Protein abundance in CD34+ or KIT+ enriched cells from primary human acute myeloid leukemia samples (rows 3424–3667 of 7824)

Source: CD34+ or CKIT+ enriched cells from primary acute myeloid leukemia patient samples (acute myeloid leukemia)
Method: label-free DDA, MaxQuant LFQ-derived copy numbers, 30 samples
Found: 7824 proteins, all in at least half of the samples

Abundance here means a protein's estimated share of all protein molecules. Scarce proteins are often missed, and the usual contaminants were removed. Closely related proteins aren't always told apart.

3424. GHDC – GH3 domain-containing protein [Q8N2G8]  1.5 ppm
3425. INTS14 – Integrator complex subunit 14 [Q96SY0]  1.5 ppm
3426. CEBPZ – CCAAT/enhancer-binding protein zeta [Q03701]  1.5 ppm
3427. MAP7 – Ensconsin [Q14244]  1.5 ppm, detected in 29 of 30
3428. CENPC – Centromere protein C [Q03188]  1.5 ppm
3429. INTS4 – Integrator complex subunit 4 [Q96HW7]  1.5 ppm
3430. DNAJC10 – DnaJ homolog subfamily C member 10 [Q8IXB1]  1.5 ppm
3431. DTX3L – E3 ubiquitin-protein ligase DTX3L [Q8TDB6]  1.5 ppm
3432. ABCB10 – ATP-binding cassette sub-family B member 10, mitochondrial [Q9NRK6]  1.5 ppm
3433. SCAF11 – Protein SCAF11 [Q99590]  1.5 ppm
3434. TAF6 – Transcription initiation factor TFIID subunit 6 [P49848]  1.5 ppm
3435. NLE1 – Notchless protein homolog 1 [Q9NVX2]  1.5 ppm
3436. ZNF830 – Zinc finger protein 830 [Q96NB3]  1.5 ppm
3437. TMSB10 – Thymosin beta-10 [P63313]  1.5 ppm, detected in 21 of 30
3438. MLKL – Mixed lineage kinase domain-like protein [Q8NB16]  1.5 ppm
3439. NCF2 – Neutrophil cytosol factor 2 [P19878]  1.5 ppm, detected in 23 of 30
3440. NUFIP2 – FMR1-interacting protein NUFIP2 [Q7Z417]  1.5 ppm
3441. OTUD6B – Deubiquitinase OTUD6B [Q8N6M0]  1.5 ppm
3442. TMT1B – Thiol S-methyltransferase TMT1B [Q6UX53]  1.5 ppm, detected in 24 of 30
3443. AK4 – Adenylate kinase 4, mitochondrial [P27144]  1.4 ppm, detected in 23 of 30
3444. POLR1B – DNA-directed RNA polymerase I subunit RPA2 [Q9H9Y6]  1.4 ppm
3445. NUDT19 – Acyl-coenzyme A diphosphatase NUDT19 [A8MXV4]  1.4 ppm
3446. RFTN1 – Raftlin [Q14699]  1.4 ppm
3447. MGAT2 – Alpha-1,6-mannosyl-glycoprotein 2-beta-N-acetylglucosaminyltransferase [Q10469]  1.4 ppm
3448. ZC3H11B – Zinc finger CCCH domain-containing protein 11B [A0A1B0GTU1]  1.4 ppm
3449. THNSL1 – Threonine synthase-like 1 [Q8IYQ7]  1.4 ppm
3450. KAT8 – Histone acetyltransferase KAT8 [Q9H7Z6]  1.4 ppm
3451. SMPD4 – Sphingomyelin phosphodiesterase 4 [Q9NXE4]  1.4 ppm
3452. PYCR3 – Pyrroline-5-carboxylate reductase 3 [Q53H96]  1.4 ppm
3453. LAIR1 – Leukocyte-associated immunoglobulin-like receptor 1 [Q6GTX8]  1.4 ppm
3454. XPO4 – Exportin-4 [Q9C0E2]  1.4 ppm
3455. CRAT – Carnitine O-acetyltransferase [P43155]  1.4 ppm
3456. PHAX – Phosphorylated adapter RNA export protein [Q9H814]  1.4 ppm
3457. NFKBIB – NF-kappa-B inhibitor beta [Q15653]  1.4 ppm
3458. NCAPD2 – Condensin complex subunit 1 [Q15021]  1.4 ppm
3459. ZSWIM1 – Zinc finger SWIM domain-containing protein 1 [Q9BR11]  1.4 ppm
3460. MED20 – Mediator of RNA polymerase II transcription subunit 20 [Q9H944]  1.4 ppm
3461. SMAD4 – Mothers against decapentaplegic homolog 4 [Q13485]  1.4 ppm
3462. NKRF – NF-kappa-B-repressing factor [O15226]  1.4 ppm
3463. CBL – E3 ubiquitin-protein ligase CBL [P22681]  1.4 ppm
3464. PLA2G4A – Cytosolic phospholipase A2 [P47712]  1.4 ppm
3465. RABGGTB – Geranylgeranyl transferase type-2 subunit beta [P53611]  1.4 ppm
3466. PHC2 – Polyhomeotic-like protein 2 [Q8IXK0]  1.4 ppm
3467. CHMP7 – Charged multivesicular body protein 7 [Q8WUX9]  1.4 ppm
3468. TIMMDC1 – Complex I assembly factor TIMMDC1, mitochondrial [Q9NPL8]  1.4 ppm
3469. SUPT4H1 – Transcription elongation factor SPT4 [P63272]  1.4 ppm
3470. ABCB7 – Iron-sulfur clusters transporter ABCB7, mitochondrial [O75027]  1.4 ppm
3471. POLE4 – DNA polymerase epsilon subunit 4 [Q9NR33]  1.4 ppm
3472. MYD88 – Myeloid differentiation primary response protein MyD88 [Q99836]  1.4 ppm
3473. SELENOT – Thioredoxin reductase-like selenoprotein T [P62341]  1.4 ppm
3474. EML4 – Echinoderm microtubule-associated protein-like 4 [Q9HC35]  1.4 ppm
3475. CHD3 – Chromodomain-helicase-DNA-binding protein 3 [Q12873]  1.4 ppm
3476. MTHFD2 – Bifunctional methylenetetrahydrofolate dehydrogenase/cyclohydrolase, mitochondrial [P13995]  1.4 ppm
3477. MTHFS – 5-formyltetrahydrofolate cyclo-ligase [P49914]  1.4 ppm
3478. GFPT1 – Glutamine--fructose-6-phosphate aminotransferase [isomerizing] 1 [Q06210]  1.4 ppm
3479. NMD3 – 60S ribosomal export protein NMD3 [Q96D46]  1.4 ppm
3480. MOSPD2 – Motile sperm domain-containing protein 2 [Q8NHP6]  1.4 ppm
3481. TBK1 – Serine/threonine-protein kinase TBK1 [Q9UHD2]  1.4 ppm
3482. ARIH1 – E3 ubiquitin-protein ligase ARIH1 [Q9Y4X5]  1.4 ppm
3483. GNAS – Guanine nucleotide-binding protein G(s) subunit alpha isoforms XLas [Q5JWF2]  1.4 ppm
3484. PCID2 – PCI domain-containing protein 2 [Q5JVF3]  1.4 ppm
3485. FAM98A – Protein FAM98A [Q8NCA5]  1.4 ppm
3486. NGDN – Neuroguidin [Q8NEJ9]  1.4 ppm
3487. RBM7 – RNA-binding protein 7 [Q9Y580]  1.4 ppm
3488. GEMIN4 – Gem-associated protein 4 [P57678]  1.4 ppm
3489. MFN2 – Mitofusin-2 [O95140]  1.4 ppm
3490. EPX – Eosinophil peroxidase [P11678]  1.4 ppm, detected in 26 of 30
3491. POLD3 – DNA polymerase delta subunit 3 [Q15054]  1.4 ppm
3492. UBE2Q1 – Ubiquitin-conjugating enzyme E2 Q1 [Q7Z7E8]  1.4 ppm
3493. RABGEF1 – Rab5 GDP/GTP exchange factor [Q9UJ41]  1.4 ppm
3494. WDR91 – WD repeat-containing protein 91 [A4D1P6]  1.4 ppm
3495. DHX36 – ATP-dependent DNA/RNA helicase DHX36 [Q9H2U1]  1.4 ppm
3496. DPP8 – Dipeptidyl peptidase 8 [Q6V1X1]  1.4 ppm
3497. DERL2 – Derlin-2 [Q9GZP9]  1.4 ppm, detected in 29 of 30
3498. EFL1 – Elongation factor-like GTPase 1 [Q7Z2Z2]  1.4 ppm
3499. SPIN1 – Spindlin-1 [Q9Y657]  1.4 ppm
3500. UBE4A – Ubiquitin conjugation factor E4 A [Q14139]  1.4 ppm
3501. PYURF – Protein preY, mitochondrial [Q96I23]  1.4 ppm
3502. C19orf25 – UPF0449 protein C19orf25 [Q9UFG5]  1.4 ppm, detected in 29 of 30
3503. C16orf54 – Transmembrane protein C16orf54 [Q6UWD8]  1.4 ppm, detected in 28 of 30
3504. MICAL1 – [F-actin]-monooxygenase MICAL1 [Q8TDZ2]  1.4 ppm
3505. STX10 – Syntaxin-10 [O60499]  1.4 ppm
3506. DCAKD – Dephospho-CoA kinase domain-containing protein [Q8WVC6]  1.4 ppm
3507. LEMD3 – Inner nuclear membrane protein Man1 [Q9Y2U8]  1.4 ppm
3508. TIMM29 – Mitochondrial import inner membrane translocase subunit Tim29 [Q9BSF4]  1.4 ppm
3509. PDLIM5 – PDZ and LIM domain protein 5 [Q96HC4]  1.4 ppm, detected in 29 of 30
3510. AGO2 – Protein argonaute-2 [Q9UKV8]  1.4 ppm
3511. PRCC – Proline-rich protein PRCC [Q92733]  1.4 ppm
3512. HOMER3 – Homer protein homolog 3 [Q9NSC5]  1.4 ppm, detected in 28 of 30
3513. TLE5 – TLE family member 5 [Q08117]  1.4 ppm
3514. CAB39L – Calcium-binding protein 39-like [Q9H9S4]  1.4 ppm
3515. MCEE – Methylmalonyl-CoA epimerase, mitochondrial [Q96PE7]  1.4 ppm
3516. STK38 – Serine/threonine-protein kinase 38 [Q15208]  1.4 ppm
3517. PAAF1 – Proteasomal ATPase-associated factor 1 [Q9BRP4]  1.4 ppm
3518. YIPF5 – Protein YIPF5 [Q969M3]  1.4 ppm
3519. ARMT1 – Damage-control phosphatase ARMT1 [Q9H993]  1.4 ppm
3520. AKAP8L – A-kinase anchor protein 8-like [Q9ULX6]  1.4 ppm
3521. NSMCE4A – Non-structural maintenance of chromosomes element 4 homolog A [Q9NXX6]  1.4 ppm, detected in 29 of 30
3522. CHCHD7 – Coiled-coil-helix-coiled-coil-helix domain-containing protein 7 [Q9BUK0]  1.4 ppm, detected in 28 of 30
3523. TACC1 – Transforming acidic coiled-coil-containing protein 1 [O75410]  1.4 ppm
3524. CYFIP2 – Cytoplasmic FMR1-interacting protein 2 [Q96F07]  1.4 ppm
3525. NGLY1 – Peptide-N(4)-(N-acetyl-beta-glucosaminyl)asparagine amidase [Q96IV0]  1.4 ppm
3526. AATF – Protein AATF [Q9NY61]  1.4 ppm
3527. TMEM128 – Transmembrane protein 128 [Q5BJH2]  1.4 ppm
3528. NHEJ1 – Non-homologous end-joining factor 1 [Q9H9Q4]  1.4 ppm
3529. CDKN1B – Cyclin-dependent kinase inhibitor 1B [P46527]  1.4 ppm
3530. EED – Polycomb protein EED [O75530]  1.4 ppm
3531. PTBP2 – Polypyrimidine tract-binding protein 2 [Q9UKA9]  1.4 ppm, detected in 29 of 30
3532. GLA – Alpha-galactosidase A [P06280]  1.4 ppm, detected in 29 of 30
3533. ELP1 – Elongator complex protein 1 [O95163]  1.4 ppm
3534. PLOD1 – Procollagen-lysine,2-oxoglutarate 5-dioxygenase 1 [Q02809]  1.4 ppm
3535. GATC – Glutamyl-tRNA(Gln) amidotransferase subunit C, mitochondrial [O43716]  1.4 ppm, detected in 29 of 30
3536. NLRX1 – NLR family member X1 [Q86UT6]  1.4 ppm
3537. PPP2R1B – Serine/threonine-protein phosphatase 2A 65 kDa regulatory subunit A beta isoform [P30154]  1.4 ppm
3538. INIP – SOSS complex subunit C [Q9NRY2]  1.4 ppm, detected in 28 of 30
3539. GOLIM4 – Golgi integral membrane protein 4 [O00461]  1.4 ppm
3540. GGACT – Gamma-glutamylaminecyclotransferase [Q9BVM4]  1.4 ppm, detected in 29 of 30
3541. LIMA1 – LIM domain and actin-binding protein 1 [Q9UHB6]  1.4 ppm
3542. ALKBH5 – RNA demethylase ALKBH5 [Q6P6C2]  1.4 ppm
3543. METTL16 – RNA N(6)-adenosine-methyltransferase METTL16 [Q86W50]  1.4 ppm
3544. BICD2 – Protein bicaudal D homolog 2 [Q8TD16]  1.4 ppm
3545. ENGASE – Cytosolic endo-beta-N-acetylglucosaminidase [Q8NFI3]  1.4 ppm
3546. CCDC97 – Coiled-coil domain-containing protein 97 [Q96F63]  1.4 ppm
3547. MT-ND4 – NADH-ubiquinone oxidoreductase chain 4 [P03905]  1.4 ppm
3548. WDR3 – WD repeat-containing protein 3 [Q9UNX4]  1.4 ppm
3549. NAA16 – N-alpha-acetyltransferase 16, NatA auxiliary subunit [Q6N069]  1.3 ppm
3550. PRIM1 – DNA primase small subunit [P49642]  1.3 ppm
3551. PTPRE – Receptor-type tyrosine-protein phosphatase epsilon [P23469]  1.3 ppm
3552. NSL1 – Kinetochore-associated protein NSL1 homolog [Q96IY1]  1.3 ppm
3553. LPP – Lipoma-preferred partner [Q93052]  1.3 ppm
3554. NAA20 – N-alpha-acetyltransferase 20 [P61599]  1.3 ppm
3555. VIRMA – Protein virilizer homolog [Q69YN4]  1.3 ppm
3556. ANKRD13A – Ankyrin repeat domain-containing protein 13A [Q8IZ07]  1.3 ppm
3557. SEC16A – Protein transport protein Sec16A [O15027]  1.3 ppm
3558. SPAST – Spastin [Q9UBP0]  1.3 ppm
3559. APOD – Apolipoprotein D [P05090]  1.3 ppm, detected in 28 of 30
3560. PREX1 – Phosphatidylinositol 3,4,5-trisphosphate-dependent Rac exchanger 1 protein [Q8TCU6]  1.3 ppm
3561. OAS3 – 2'-5'-oligoadenylate synthase 3 [Q9Y6K5]  1.3 ppm
3562. CA5B – Carbonic anhydrase 5B, mitochondrial [Q9Y2D0]  1.3 ppm, detected in 29 of 30
3563. RTN4IP1 – NAD(P)H oxidoreductase RTN4IP1, mitochondrial [Q8WWV3]  1.3 ppm
3564. IL3RA – Interleukin-3 receptor subunit alpha [P26951]  1.3 ppm
3565. PPP2R5A – Serine/threonine-protein phosphatase 2A 56 kDa regulatory subunit alpha isoform [Q15172]  1.3 ppm, detected in 29 of 30
3566. WDR48 – WD repeat-containing protein 48 [Q8TAF3]  1.3 ppm
3567. CBX8 – Chromobox protein homolog 8 [Q9HC52]  1.3 ppm, detected in 29 of 30
3568. C1orf52 – UPF0690 protein C1orf52 [Q8N6N3]  1.3 ppm
3569. DTNBP1 – Dysbindin [Q96EV8]  1.3 ppm
3570. TMED8 – Protein TMED8 [Q6PL24]  1.3 ppm
3571. PMF1 – Polyamine-modulated factor 1 [Q6P1K2]  1.3 ppm
3572. SIGIRR – Single Ig IL-1-related receptor [Q6IA17]  1.3 ppm
3573. KLC4 – Kinesin light chain 4 [Q9NSK0]  1.3 ppm
3574. CDC123 – Translation initiation factor eIF2 assembly protein [O75794]  1.3 ppm
3575. MED30 – Mediator of RNA polymerase II transcription subunit 30 [Q96HR3]  1.3 ppm
3576. COG2 – Conserved oligomeric Golgi complex subunit 2 [Q14746]  1.3 ppm
3577. CLASP2 – CLIP-associating protein 2 [O75122]  1.3 ppm
3578. TPD52 – Tumor protein D52 [P55327]  1.3 ppm, detected in 22 of 30
3579. WDR55 – WD repeat-containing protein 55 [Q9H6Y2]  1.3 ppm
3580. MDC1 – Mediator of DNA damage checkpoint protein 1 [Q14676]  1.3 ppm
3581. DHX16 – Pre-mRNA-splicing factor ATP-dependent RNA helicase DHX16 [O60231]  1.3 ppm
3582. SNX15 – Sorting nexin-15 [Q9NRS6]  1.3 ppm
3583. MEIS1 – Homeobox protein Meis1 [O00470]  1.3 ppm, detected in 27 of 30
3584. PXK – PX domain-containing protein kinase-like protein [Q7Z7A4]  1.3 ppm
3585. APAF1 – Apoptotic protease-activating factor 1 [O14727]  1.3 ppm
3586. SDHAF4 – Succinate dehydrogenase assembly factor 4, mitochondrial [Q5VUM1]  1.3 ppm
3587. RFC1 – Replication factor C subunit 1 [P35251]  1.3 ppm
3588. CDC16 – Cell division cycle protein 16 homolog [Q13042]  1.3 ppm
3589. CTNND1 – Catenin delta-1 [O60716]  1.3 ppm
3590. LTV1 – Protein LTV1 homolog [Q96GA3]  1.3 ppm
3591. ACSL5 – Long-chain-fatty-acid--CoA ligase 5 [Q9ULC5]  1.3 ppm
3592. PCTP – Phosphatidylcholine transfer protein [Q9UKL6]  1.3 ppm, detected in 29 of 30
3593. TSSC4 – U5 small nuclear ribonucleoprotein TSSC4 [Q9Y5U2]  1.3 ppm, detected in 29 of 30
3594. MARCHF5 – E3 ubiquitin-protein ligase MARCHF5 [Q9NX47]  1.3 ppm
3595. CKS2 – Cyclin-dependent kinases regulatory subunit 2 [P33552]  1.3 ppm, detected in 21 of 30
3596. ZNF706 – Zinc finger protein 706 [Q9Y5V0]  1.3 ppm, detected in 27 of 30
3597. NDRG3 – Protein NDRG3 [Q9UGV2]  1.3 ppm
3598. IPO11 – Importin-11 [Q9UI26]  1.3 ppm
3599. DDX51 – ATP-dependent RNA helicase DDX51 [Q8N8A6]  1.3 ppm
3600. STK11IP – Serine/threonine-protein kinase 11-interacting protein [Q8N1F8]  1.3 ppm
3601. GALK2 – N-acetylgalactosamine kinase [Q01415]  1.3 ppm
3602. UTP6 – U3 small nucleolar RNA-associated protein 6 homolog [Q9NYH9]  1.3 ppm
3603. VPS37A – Vacuolar protein sorting-associated protein 37A [Q8NEZ2]  1.3 ppm
3604. CCDC9 – Coiled-coil domain-containing protein 9 [Q9Y3X0]  1.3 ppm
3605. TRAPPC6B – Trafficking protein particle complex subunit 6B [Q86SZ2]  1.3 ppm
3606. ERGIC3 – Endoplasmic reticulum-Golgi intermediate compartment protein 3 [Q9Y282]  1.3 ppm
3607. SMARCA4 – SWI/SNF-related matrix-associated actin-dependent regulator of chromatin subfamily A member 4 [P51532]  1.3 ppm
3608. STAT5B – Signal transducer and activator of transcription 5B [P51692]  1.3 ppm
3609. ACSS2 – Acetyl-coenzyme A synthetase, cytoplasmic [Q9NR19]  1.3 ppm
3610. GYS1 – Glycogen [starch] synthase, muscle [P13807]  1.3 ppm
3611. DOK2 – Docking protein 2 [O60496]  1.3 ppm
3612. FNTB – Protein farnesyltransferase subunit beta [P49356]  1.3 ppm
3613. DDX10 – Probable ATP-dependent RNA helicase DDX10 [Q13206]  1.3 ppm
3614. ATP6AP1 – V-type proton ATPase subunit S1 [Q15904]  1.3 ppm
3615. GNA15 – Guanine nucleotide-binding protein subunit alpha-15 [P30679]  1.3 ppm
3616. UTP11 – Probable U3 small nucleolar RNA-associated protein 11 [Q9Y3A2]  1.3 ppm
3617. LGALS8 – Galectin-8 [O00214]  1.3 ppm
3618. NUP188 – Nucleoporin NUP188 [Q5SRE5]  1.3 ppm
3619. MRPS33 – Small ribosomal subunit protein mS33 [Q9Y291]  1.3 ppm
3620. SLC27A2 – Long-chain fatty acid transport protein 2 [O14975]  1.3 ppm
3621. CRCP – DNA-directed RNA polymerase III subunit RPC9 [O75575]  1.3 ppm, detected in 28 of 30
3622. RAB43 – Ras-related protein Rab-43 [Q86YS6]  1.3 ppm, detected in 24 of 30
3623. PNPLA6 – Patatin-like phospholipase domain-containing protein 6 [Q8IY17]  1.3 ppm
3624. THG1L – Probable tRNA(His) guanylyltransferase [Q9NWX6]  1.3 ppm
3625. WIZ – Protein Wiz [O95785]  1.3 ppm
3626. ERCC2 – General transcription and DNA repair factor IIH helicase subunit XPD [P18074]  1.3 ppm
3627. SELPLG – P-selectin glycoprotein ligand 1 [Q14242]  1.3 ppm
3628. MEAF6 – Chromatin modification-related protein MEAF6 [Q9HAF1]  1.3 ppm, detected in 28 of 30
3629. UAP1L1 – UDP-N-acetylhexosamine pyrophosphorylase-like protein 1 [Q3KQV9]  1.3 ppm
3630. BNIP3L – BCL2/adenovirus E1B 19 kDa protein-interacting protein 3-like [O60238]  1.3 ppm
3631. CEBPA – CCAAT/enhancer-binding protein alpha [P49715]  1.3 ppm
3632. MSH3 – DNA mismatch repair protein Msh3 [P20585]  1.3 ppm
3633. SRPK1 – SRSF protein kinase 1 [Q96SB4]  1.3 ppm
3634. FOS – Protein c-Fos [P01100]  1.3 ppm
3635. VCPIP1 – Deubiquitinating protein VCPIP1 [Q96JH7]  1.3 ppm
3636. PHKB – Phosphorylase b kinase regulatory subunit beta [Q93100]  1.3 ppm
3637. RBPJ – Recombining binding protein suppressor of hairless [Q06330]  1.3 ppm
3638. ZFPL1 – Zinc finger protein-like 1 [O95159]  1.3 ppm
3639. UXT – Protein UXT [Q9UBK9]  1.3 ppm, detected in 29 of 30
3640. MZT2B – Mitotic-spindle organizing protein 2B [Q6NZ67]  1.3 ppm
3641. ARFGAP3 – ADP-ribosylation factor GTPase-activating protein 3 [Q9NP61]  1.3 ppm
3642. LY75 – Lymphocyte antigen 75 [O60449]  1.3 ppm
3643. ANKFY1 – Rabankyrin-5 [Q9P2R3]  1.3 ppm
3644. SLC25A15 – Mitochondrial ornithine transporter 1 [Q9Y619]  1.3 ppm
3645. DDX52 – Probable ATP-dependent RNA helicase DDX52 [Q9Y2R4]  1.3 ppm
3646. LARS2 – Leucine--tRNA ligase, mitochondrial [Q15031]  1.3 ppm
3647. EIF4G3 – Eukaryotic translation initiation factor 4 gamma 3 [O43432]  1.3 ppm
3648. HARS2 – Histidine--tRNA ligase, mitochondrial [P49590]  1.3 ppm
3649. BCL2 – Apoptosis regulator Bcl-2 [P10415]  1.3 ppm, detected in 28 of 30
3650. AARSD1 – Alanyl-tRNA editing protein Aarsd1 [Q9BTE6]  1.3 ppm
3651. UHRF1 – E3 ubiquitin-protein ligase UHRF1 [Q96T88]  1.3 ppm
3652. SHOC2 – Leucine-rich repeat protein SHOC-2 [Q9UQ13]  1.2 ppm
3653. RAD18 – E3 ubiquitin-protein ligase RAD18 [Q9NS91]  1.2 ppm, detected in 26 of 30
3654. SEPTIN1 – Septin-1 [Q8WYJ6]  1.2 ppm, detected in 29 of 30
3655. OAS2 – 2'-5'-oligoadenylate synthase 2 [P29728]  1.2 ppm, detected in 28 of 30
3656. CMTR1 – Cap-specific mRNA (nucleoside-2'-O-)-methyltransferase 1 [Q8N1G2]  1.2 ppm
3657. UFSP2 – Ufm1-specific protease 2 [Q9NUQ7]  1.2 ppm
3658. RABEP1 – Rab GTPase-binding effector protein 1 [Q15276]  1.2 ppm
3659. ITPR1 – Inositol 1,4,5-trisphosphate-gated calcium channel ITPR1 [Q14643]  1.2 ppm
3660. ZNF622 – Cytoplasmic 60S subunit biogenesis factor ZNF622 [Q969S3]  1.2 ppm
3661. PUM1 – Pumilio homolog 1 [Q14671]  1.2 ppm
3662. MRPL51 – Large ribosomal subunit protein mL51 [Q4U2R6]  1.2 ppm
3663. INF2 – Inverted formin-2 [Q27J81]  1.2 ppm
3664. COX19 – Cytochrome c oxidase assembly protein COX19 [Q49B96]  1.2 ppm
3665. MFSD1 – Lysosomal dipeptide transporter MFSD1 [Q9H3U5]  1.2 ppm
3666. SERINC1 – Serine incorporator 1 [Q9NRX5]  1.2 ppm
3667. IFITM3 – Interferon-induced transmembrane protein 3 [Q01628]  1.2 ppm, detected in 29 of 30